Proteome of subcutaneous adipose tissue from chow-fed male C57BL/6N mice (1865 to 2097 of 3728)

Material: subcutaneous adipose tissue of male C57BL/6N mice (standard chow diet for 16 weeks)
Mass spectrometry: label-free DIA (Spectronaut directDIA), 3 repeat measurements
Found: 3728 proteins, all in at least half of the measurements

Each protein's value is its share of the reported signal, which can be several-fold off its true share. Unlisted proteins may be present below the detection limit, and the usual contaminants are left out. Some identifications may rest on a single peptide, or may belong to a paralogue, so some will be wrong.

| Symbol | Protein name | Amount (ppm) | Seen in |
| --- | --- | --- | --- |
| Ano10 | Anoctamin-10 | 27 | 3/3 |
| Ppp1r12c | Protein phosphatase 1 regulatory subunit 12C | 27 | 3/3 |
| Smpdl3a | Cyclic GMP-AMP phosphodiesterase SMPDL3A | 27 | 3/3 |
| Ufc1 | Ubiquitin-fold modifier-conjugating enzyme 1 | 27 | 3/3 |
| Clpp | ATP-dependent Clp protease proteolytic subunit, mitochondrial | 27 | 3/3 |
| Cyrib | CYFIP-related Rac1 interactor B | 27 | 3/3 |
| Pck2 | Phosphoenolpyruvate carboxykinase [GTP], mitochondrial | 27 | 3/3 |
| Gpat3 | Glycerol-3-phosphate acyltransferase 3 | 27 | 3/3 |
| Pcyt1a | Choline-phosphate cytidylyltransferase A | 27 | 3/3 |
| Mpdu1 | Mannose-P-dolichol utilization defect 1 protein | 27 | 3/3 |
| Psmb3 | Proteasome subunit beta type-3 | 27 | 3/3 |
| Vps26b | Vacuolar protein sorting-associated protein 26B | 27 | 3/3 |
| Smap2 | Stromal membrane-associated protein 2 | 27 | 3/3 |
| Ptgr3 | Prostaglandin reductase-3 | 27 | 3/3 |
| Fads3 | Fatty acid desaturase 3 | 27 | 3/3 |
| Dazap1 | DAZ-associated protein 1 | 27 | 3/3 |
| Ndufb9 | NADH dehydrogenase [ubiquinone] 1 beta subcomplex subunit 9 | 27 | 3/3 |
| Camk2a | Calcium/calmodulin-dependent protein kinase type II subunit alpha | 27 | 3/3 |
| Ada | Adenosine deaminase | 27 | 3/3 |
| Mavs | Mitochondrial antiviral-signaling protein | 27 | 3/3 |
| Flad1 | FAD synthase | 27 | 3/3 |
| Shtn1 | Shootin-1 | 27 | 3/3 |
| Tomm22 | Mitochondrial import receptor subunit TOM22 homolog | 27 | 3/3 |
| Szrd1 | SUZ RNA-binding domain-containing | 27 | 3/3 |
| Paox | Peroxisomal N(1)-acetyl-spermine/spermidine oxidase | 27 | 3/3 |
| Igkv12-41 | Immunoglobulin kappa chain variable 12-41 | 27 | 3/3 |
| Cops2 | COP9 signalosome complex subunit 2 | 27 | 3/3 |
| Hoga1 | 4-hydroxy-2-oxoglutarate aldolase, mitochondrial | 27 | 3/3 |
| Tsn | Translin | 27 | 3/3 |
| Ube3a | Ubiquitin-protein ligase E3A | 27 | 3/3 |
| Uqcr10 | Cytochrome b-c1 complex subunit 9 | 27 | 3/3 |
| Klhdc7a | Kelch domain-containing protein 7A | 27 | 3/3 |
| Dnm1l | Dynamin-1-like protein | 27 | 3/3 |
| Sgta | Small glutamine-rich tetratricopeptide repeat-containing protein alpha | 27 | 3/3 |
| Rps19 | Small ribosomal subunit protein eS19 | 27 | 3/3 |
| Eif3b | Eukaryotic translation initiation factor 3 subunit B | 27 | 3/3 |
| Stxbp6 | Syntaxin-binding protein 6 | 27 | 3/3 |
| Prpf40a | Pre-mRNA-processing factor 40 homolog A | 26 | 3/3 |
| Psmd3 | 26S proteasome non-ATPase regulatory subunit 3 | 26 | 3/3 |
| Rab2a | Ras-related protein Rab-2A | 26 | 3/3 |
| Sbds | Ribosome maturation protein SBDS | 26 | 3/3 |
| Atp5mk | ATP synthase F(0) complex subunit k, mitochondrial | 26 | 3/3 |
| Stt3b | Dolichyl-diphosphooligosaccharide--protein glycosyltransferase subunit STT3B | 26 | 3/3 |
| Hnmt | Histamine N-methyltransferase | 26 | 3/3 |
| Dcps | m7GpppX diphosphatase | 26 | 3/3 |
| Hdac1 | Histone deacetylase 1 | 26 | 3/3 |
| Eif2s3x | Eukaryotic translation initiation factor 2 subunit 3, X-linked | 26 | 3/3 |
| Dhx9 | ATP-dependent RNA helicase A | 26 | 3/3 |
| Mmut | Methylmalonyl-CoA mutase, mitochondrial | 26 | 3/3 |
| Kbtbd11 | Kelch repeat and BTB domain-containing protein 11 | 26 | 3/3 |
| Vamp2 | Vesicle-associated membrane protein 2 | 26 | 3/3 |
| Sftpd | Pulmonary surfactant-associated protein D | 26 | 2/3 |
| Cope | Coatomer subunit epsilon | 26 | 3/3 |
| Fxr1 | RNA-binding protein FXR1 | 26 | 2/3 |
| Abhd10 | Palmitoyl-protein thioesterase ABHD10, mitochondrial | 26 | 3/3 |
| Metap2 | Methionine aminopeptidase 2 | 26 | 3/3 |
| Arhgef7 | Rho guanine nucleotide exchange factor 7 | 26 | 3/3 |
| Bzw1 | eIF5-mimic protein 2 | 26 | 3/3 |
| Cstb | Cystatin-B | 26 | 3/3 |
| Ecpas | Proteasome adapter and scaffold protein ECM29 | 26 | 3/3 |
| Pgm2l1 | Glucose 1,6-bisphosphate synthase | 26 | 3/3 |
| Ndufa5 | NADH dehydrogenase [ubiquinone] 1 alpha subcomplex subunit 5 | 26 | 3/3 |
| Itsn1 | Intersectin-1 | 26 | 3/3 |
| Galns | N-acetylgalactosamine-6-sulfatase | 26 | 3/3 |
| Shmt2 | Serine hydroxymethyltransferase, mitochondrial | 26 | 3/3 |
| Stat5a | Signal transducer and activator of transcription 5A | 26 | 3/3 |
| Commd3 | COMM domain-containing protein 3 | 26 | 3/3 |
| Nudt19 | Acyl-coenzyme A diphosphatase NUDT19 | 26 | 3/3 |
| Rpl10 | Large ribosomal subunit protein uL16 | 26 | 3/3 |
| Col5a1 | Collagen alpha-1(V) chain | 26 | 3/3 |
| Tpt1 | Translationally-controlled tumor protein | 26 | 3/3 |
| Myadm | Myeloid-associated differentiation marker | 26 | 3/3 |
| Hspa1l | Heat shock 70 kDa protein 1-like | 26 | 3/3 |
| Trappc5 | Trafficking protein particle complex subunit 5 | 26 | 3/3 |
| Dtymk | Thymidylate kinase | 26 | 3/3 |
| Krt8 | Keratin, type II cytoskeletal 8 | 26 | 3/3 |
| Cpped1 | Serine/threonine-protein phosphatase CPPED1 | 25 | 3/3 |
| Supt4h1a | Transcription elongation factor SPT4-A | 25 | 3/3 |
| Mydgf | Myeloid-derived growth factor | 25 | 3/3 |
| Timm50 | Mitochondrial import inner membrane translocase subunit TIM50 | 25 | 3/3 |
| Fitm2 | Acyl-coenzyme A diphosphatase FITM2 | 25 | 3/3 |
| Txndc17 | Thioredoxin domain-containing protein 17 | 25 | 3/3 |
| Sdsl | Serine dehydratase-like | 25 | 3/3 |
| Tnpo1 | Transportin-1 | 25 | 3/3 |
| C5 | Complement C5 | 25 | 3/3 |
| Serpinb8 | Serpin B8 | 25 | 3/3 |
| Itgam | Integrin alpha-M | 25 | 3/3 |
| Lamtor1 | Ragulator complex protein LAMTOR1 | 25 | 3/3 |
| Itgav | Integrin alpha-V | 25 | 3/3 |
| Dok2 | Docking protein 2 | 25 | 3/3 |
| Map6 | Microtubule-associated protein 6 | 25 | 3/3 |
| Shpk | Sedoheptulokinase | 25 | 3/3 |
| Lman1 | Protein ERGIC-53 | 25 | 3/3 |
| Odf2 | Outer dense fiber protein 2 | 25 | 3/3 |
| Gspt2 | Eukaryotic peptide chain release factor GTP-binding subunit ERF3B | 25 | 3/3 |
| Nudt21 | Cleavage and polyadenylation specificity factor subunit 5 | 25 | 3/3 |
| Alcam | CD166 antigen | 25 | 3/3 |
| Eif4e | Eukaryotic translation initiation factor 4E | 25 | 3/3 |
| Chkb | Choline/ethanolamine kinase | 25 | 3/3 |
| Tubb2b | Tubulin beta-2B chain | 25 | 3/3 |
| Vps4a | Vacuolar protein sorting-associated protein 4A | 25 | 3/3 |
| Srsf10 | Serine/arginine-rich splicing factor 10 | 25 | 3/3 |
| Hfe | Hereditary hemochromatosis protein homolog | 25 | 3/3 |
| Pals2 | Protein PALS2 | 25 | 3/3 |
| Znf770 | Zinc finger protein 770 | 25 | 2/3 |
| Fkbp15 | FK506-binding protein 15 | 25 | 3/3 |
| Enoph1 | Enolase-phosphatase E1 | 25 | 3/3 |
| Acad11 | Acyl-CoA dehydrogenase family member 11 | 25 | 3/3 |
| Sec61a1 | Protein transport protein Sec61 subunit alpha isoform 1 | 25 | 3/3 |
| Rmdn1 | Regulator of microtubule dynamics protein 1 | 25 | 3/3 |
| Usp47 | Ubiquitin carboxyl-terminal hydrolase 47 | 25 | 3/3 |
| Cnp | 2',3'-cyclic-nucleotide 3'-phosphodiesterase | 25 | 3/3 |
| Naxd | ATP-dependent (S)-NAD(P)H-hydrate dehydratase | 25 | 3/3 |
| Aldh3a2 | Aldehyde dehydrogenase family 3 member A2 | 25 | 3/3 |
| Atp2a2 | Sarcoplasmic/endoplasmic reticulum calcium ATPase 2 | 25 | 3/3 |
| Fis1 | Mitochondrial fission 1 protein | 25 | 3/3 |
| Rimoc1 | RAB7A-interacting MON1-CCZ1 complex subunit 1 | 25 | 3/3 |
| Rbmxl1 | RNA binding motif protein, X-linked-like-1 | 25 | 3/3 |
| Sec61b | Protein transport protein Sec61 subunit beta | 25 | 3/3 |
| Ivns1abp | Influenza virus NS1A-binding protein homolog | 25 | 3/3 |
| Ppif | Peptidyl-prolyl cis-trans isomerase F, mitochondrial | 25 | 3/3 |
| Gart | Trifunctional purine biosynthetic protein adenosine-3 | 25 | 3/3 |
| Ethe1 | Persulfide dioxygenase ETHE1, mitochondrial | 24 | 3/3 |
| Serpina10 | Protein Z-dependent protease inhibitor | 24 | 3/3 |
| Glrx | Glutaredoxin-1 | 24 | 3/3 |
| Ddx5 | Probable ATP-dependent RNA helicase DDX5 | 24 | 3/3 |
| Psmd6 | 26S proteasome non-ATPase regulatory subunit 6 | 24 | 3/3 |
| Coasy | Bifunctional coenzyme A synthase | 24 | 3/3 |
| Nhlrc2 | NHL repeat-containing protein 2 | 24 | 3/3 |
| Adpgk | ADP-dependent glucokinase | 24 | 3/3 |
| Srrm2 | Serine/arginine repetitive matrix protein 2 | 24 | 3/3 |
| Tpp1 | Tripeptidyl-peptidase 1 | 24 | 3/3 |
| Atl2 | Atlastin-2 | 24 | 3/3 |
| C9 | Complement component C9 | 24 | 3/3 |
| Hmgcs1 | Hydroxymethylglutaryl-CoA synthase, cytoplasmic | 24 | 3/3 |
| Cisd1 | CDGSH iron-sulfur domain-containing protein 1 | 24 | 3/3 |
| Pdk2 | [Pyruvate dehydrogenase (acetyl-transferring)] kinase isozyme 2, mitochondrial | 24 | 3/3 |
| Adam10 | Disintegrin and metalloproteinase domain-containing protein 10 | 24 | 3/3 |
| Asph | Aspartyl/asparaginyl beta-hydroxylase | 24 | 3/3 |
| Pfas | Phosphoribosylformylglycinamidine synthase | 24 | 3/3 |
| Hip1 | Huntingtin-interacting protein 1 | 24 | 3/3 |
| Rheb | GTP-binding protein Rheb | 24 | 3/3 |
| Arf5 | ADP-ribosylation factor 5 | 24 | 3/3 |
| Rcc2 | Protein RCC2 | 24 | 3/3 |
| Sae1 | SUMO-activating enzyme subunit 1 | 24 | 3/3 |
| Thoc6 | THO complex subunit 6 homolog | 24 | 3/3 |
| Rab5b | Ras-related protein Rab-5B | 24 | 3/3 |
| Crocc2 | Ciliary rootlet coiled-coil protein 2 | 24 | 2/3 |
| Map2k2 | Dual specificity mitogen-activated protein kinase kinase 2 | 24 | 2/3 |
| Cdc123 | Translation initiation factor eIF2 assembly protein | 24 | 3/3 |
| Stx17 | Syntaxin-17 | 24 | 3/3 |
| Itsn2 | Intersectin-2 | 24 | 3/3 |
| Tmx3 | Protein disulfide-isomerase TMX3 | 24 | 3/3 |
| Scarb2 | Lysosome membrane protein 2 | 24 | 3/3 |
| G3bp2 | Ras GTPase-activating protein-binding protein 2 | 24 | 3/3 |
| Tial1 | Nucleolysin TIAR | 24 | 3/3 |
| Prkaa1 | 5'-AMP-activated protein kinase catalytic subunit alpha-1 | 24 | 3/3 |
| Ctnnd1 | Catenin delta-1 | 24 | 3/3 |
| Rpl28 | Large ribosomal subunit protein eL28 | 24 | 3/3 |
| Eif3l | Eukaryotic translation initiation factor 3 subunit L | 24 | 3/3 |
| Xpnpep1 | Xaa-Pro aminopeptidase 1 | 24 | 3/3 |
| Atg3 | Ubiquitin-like-conjugating enzyme ATG3 | 24 | 3/3 |
| Adss2 | Adenylosuccinate synthetase isozyme 2 | 23 | 3/3 |
| Lifr | Leukemia inhibitory factor receptor | 23 | 3/3 |
| Vps16 | Vacuolar protein sorting-associated protein 16 homolog | 23 | 3/3 |
| Map1a | Microtubule-associated protein 1A | 23 | 3/3 |
| Pfkp | ATP-dependent 6-phosphofructokinase, platelet type | 23 | 3/3 |
| Rmdn3 | Regulator of microtubule dynamics protein 3 | 23 | 3/3 |
| Eif2s3y | Eukaryotic translation initiation factor 2 subunit 3, Y-linked | 23 | 3/3 |
| Kcna10 | Potassium voltage-gated channel subfamily A member 10 | 23 | 3/3 |
| Stam | Signal transducing adapter molecule 1 | 23 | 3/3 |
| Otud6b | Deubiquitinase OTUD6B | 23 | 3/3 |
| Ggct | Gamma-glutamylcyclotransferase | 23 | 3/3 |
| Col3a1 | Collagen alpha-1(III) chain | 23 | 3/3 |
| Bles03 | UPF0696 protein C11orf68 homolog | 23 | 3/3 |
| Plin3 | Perilipin-3 | 23 | 3/3 |
| Ano6 | Anoctamin-6 | 23 | 3/3 |
| Limch1 | LIM and calponin homology domains-containing protein 1 | 23 | 3/3 |
| Wdfy1 | WD repeat and FYVE domain-containing protein 1 | 23 | 3/3 |
| Pgm5 | Phosphoglucomutase-like protein 5 | 23 | 3/3 |
| Eif5b | Eukaryotic translation initiation factor 5B | 23 | 3/3 |
| Sephs1 | Selenide, water dikinase 1 | 23 | 3/3 |
| Pgam5 | Serine/threonine-protein phosphatase PGAM5, mitochondrial | 23 | 3/3 |
| Cluh | Clustered mitochondria protein homolog | 23 | 3/3 |
| Rnps1 | RNA-binding protein with serine-rich domain 1 | 23 | 3/3 |
| Dlg1 | Disks large homolog 1 | 23 | 3/3 |
| Pcmt1 | Protein-L-isoaspartate(D-aspartate) O-methyltransferase | 23 | 3/3 |
| Uchl3 | Ubiquitin carboxyl-terminal hydrolase isozyme L3 | 23 | 3/3 |
| Cenpv | Centromere protein V | 23 | 3/3 |
| Nsf | Vesicle-fusing ATPase | 23 | 3/3 |
| Dync1li1 | Cytoplasmic dynein 1 light intermediate chain 1 | 23 | 3/3 |
| Fmo5 | Flavin-containing monooxygenase 5 | 23 | 3/3 |
| Fbp2 | Fructose-1,6-bisphosphatase isozyme 2 | 23 | 3/3 |
| P18525 | Ig heavy chain V region 5-84 | 23 | 3/3 |
| Snx9 | Sorting nexin-9 | 23 | 3/3 |
| Safb2 | Scaffold attachment factor B2 | 23 | 3/3 |
| Chmp3 | Charged multivesicular body protein 3 | 23 | 3/3 |
| Rab34 | Ras-related protein Rab-34 | 23 | 3/3 |
| Tmed5 | Transmembrane emp24 domain-containing protein 5 | 23 | 3/3 |
| Lxn | Latexin | 23 | 3/3 |
| Metap1 | Methionine aminopeptidase 1 | 23 | 3/3 |
| Scpep1 | Retinoid-inducible serine carboxypeptidase | 23 | 3/3 |
| Gimap4 | GTPase IMAP family member 4 | 23 | 3/3 |
| Gstk1 | Glutathione S-transferase kappa 1 | 23 | 3/3 |
| Nek1 | Serine/threonine-protein kinase Nek1 | 23 | 2/3 |
| Impdh2 | Inosine-5'-monophosphate dehydrogenase 2 | 23 | 3/3 |
| Ddx6 | Probable ATP-dependent RNA helicase DDX6 | 23 | 3/3 |
| Plcb3 | 1-phosphatidylinositol 4,5-bisphosphate phosphodiesterase beta-3 | 23 | 3/3 |
| Pdxdc1 | Pyridoxal-dependent decarboxylase domain-containing protein 1 | 23 | 3/3 |
| Ndufb6 | NADH dehydrogenase [ubiquinone] 1 beta subcomplex subunit 6 | 23 | 3/3 |
| Ube2h | Ubiquitin-conjugating enzyme E2 H | 23 | 3/3 |
| Thbs1 | Thrombospondin-1 | 23 | 3/3 |
| Tatdn1 | Deoxyribonuclease TATDN1 | 23 | 3/3 |
| Camk2g | Calcium/calmodulin-dependent protein kinase type II subunit gamma | 23 | 3/3 |
| Rars1 | Arginine--tRNA ligase, cytoplasmic | 23 | 3/3 |
| Tsnax | Translin-associated protein X | 23 | 3/3 |
| Hbb-y | Hemoglobin subunit epsilon-Y2 | 23 | 3/3 |
| Epb41l1 | Band 4.1-like protein 1 | 23 | 3/3 |
| Wipi2 | WD repeat domain phosphoinositide-interacting protein 2 | 23 | 3/3 |
| Mmp2 | 72 kDa type IV collagenase | 23 | 3/3 |
| Prmt5 | Protein arginine N-methyltransferase 5 | 22 | 3/3 |
| Ccar2 | Cell cycle and apoptosis regulator protein 2 | 22 | 3/3 |
| Ca4 | Carbonic anhydrase 4 | 22 | 3/3 |
| Smap1 | Stromal membrane-associated protein 1 | 22 | 3/3 |
| Gmppb | Mannose-1-phosphate guanylyltransferase catalytic subunit beta | 22 | 3/3 |
| Arl6ip1 | ADP-ribosylation factor-like protein 6-interacting protein 1 | 22 | 3/3 |
| Rpl13a | Large ribosomal subunit protein uL13 | 22 | 3/3 |
| Ctnnb1 | Catenin beta-1 | 22 | 3/3 |
| Cnot2 | CCR4-NOT transcription complex subunit 2 | 22 | 3/3 |
| Gpc1 | Glypican-1 | 22 | 3/3 |
| Igsf8 | Immunoglobulin superfamily member 8 | 22 | 3/3 |
| Znf185 | Zinc finger protein 185 | 22 | 2/3 |
| Fdps | Farnesyl pyrophosphate synthase | 22 | 3/3 |